## Ube2d2b Ubiquitin-conjugating enzyme E2 D2B in Mus musculus

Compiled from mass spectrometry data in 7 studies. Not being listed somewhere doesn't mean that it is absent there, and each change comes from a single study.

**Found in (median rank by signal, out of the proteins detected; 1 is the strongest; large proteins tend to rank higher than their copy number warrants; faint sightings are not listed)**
astrocytes — rank 1200 of 6200 (1 study)
glomeruli — rank 1500 of 9700 (1 study)
sperm — rank 1300 of 2700 (1 study)
testis — rank 3400 of 9500 (2 studies, 210 to 6600)
pluripotent stem cells — rank 4600 of 7000 (1 study)

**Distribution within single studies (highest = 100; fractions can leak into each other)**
paw skin 100